# Sphingomyelin phosphodiesterase 4 (smpd4), Danio rerio

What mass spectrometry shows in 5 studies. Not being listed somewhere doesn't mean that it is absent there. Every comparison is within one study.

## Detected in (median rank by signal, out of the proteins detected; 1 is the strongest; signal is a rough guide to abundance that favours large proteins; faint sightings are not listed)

- PAC2 cells; rank 1900 of 6400 (1 study)
- sperm; rank 1900 of 4700 (1 study)
- larval trunk; rank 2400 of 5700 (1 study)
- embryo; rank 3500 of 7700 (1 study)
- larva; rank 4100 of 6000 (1 study)